Energy and central carbon metabolites in Salmonella Typhimurium-infected mouse peritoneal macrophages

Primary mouse peritoneal macrophages were infected with Salmonella enterica serovar Typhimurium at a multiplicity of infection of 10 for 6 hours. Metabolites were then extracted and quantified with a targeted HILIC LC-MS/MS panel of glycolytic, TCA-cycle, nucleotide and cofactor compounds. The study asks how infection disturbs host glucose metabolism and the NAD+/NADH ratio, which in turn tunes inflammatory and type I interferon responses.

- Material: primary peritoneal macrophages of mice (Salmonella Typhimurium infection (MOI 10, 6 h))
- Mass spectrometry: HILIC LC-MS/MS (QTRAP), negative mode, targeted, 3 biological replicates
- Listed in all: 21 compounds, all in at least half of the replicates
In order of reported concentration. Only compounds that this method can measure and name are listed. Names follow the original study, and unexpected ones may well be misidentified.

Lactic acid; Glucose 6-phosphate; Dihydroxyacetone phosphate; Malic acid; Fructose 6-phosphate; Citric acid; Succinic acid; Fructose 1,6-bisphosphate.
Fumaric acid; Isocitric acid; Phosphoenolpyruvic acid; GMP; GDP; ADP; AMP; 3-Phosphoglyceric acid.
cis-Aconitic acid; Thiamine pyrophosphate; FMN; cAMP; NAD+.

Lactate leads the list, followed by glucose 6-phosphate, dihydroxyacetone phosphate and malate, a pattern consistent with strongly glycolytic activated macrophages. The extract contains intracellular bacteria as well as host cells, so some metabolites may partly come from Salmonella.